# Xenopus laevis DNA helicase (chd4.L)

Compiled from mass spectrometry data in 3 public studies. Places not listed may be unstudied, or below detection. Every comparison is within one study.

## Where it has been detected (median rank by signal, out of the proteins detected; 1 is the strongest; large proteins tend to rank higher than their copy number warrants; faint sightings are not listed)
* oocytes: no. 1200 of 5100 (1 study)

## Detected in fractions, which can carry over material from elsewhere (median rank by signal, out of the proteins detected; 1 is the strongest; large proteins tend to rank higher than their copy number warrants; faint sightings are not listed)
* egg extract, chromatin: no. 49 of 840 (2 studies, 12 to 86)

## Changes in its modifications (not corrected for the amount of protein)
* S1235 phosphorylation (A0A8J0T5U5): Gwl depletion vs control antibody, 4 h after germinal vesicle breakdown [progesterone-matured Xenopus laevis oocytes injected with HA-TRIM21 mRNA]: quantified only in control GVBD+4h (n=5)
* T694 phosphorylation (A0A8J0T5U5): Gwl depletion vs control antibody, at germinal vesicle breakdown [progesterone-matured Xenopus laevis oocytes injected with HA-TRIM21 mRNA]: quantified only in control GVBD (n=5)
* T694 phosphorylation (A0A8J0T5U5): Gwl depletion vs control antibody, 4 h after germinal vesicle breakdown [progesterone-matured Xenopus laevis oocytes injected with HA-TRIM21 mRNA]: quantified only in control GVBD+4h (n=5)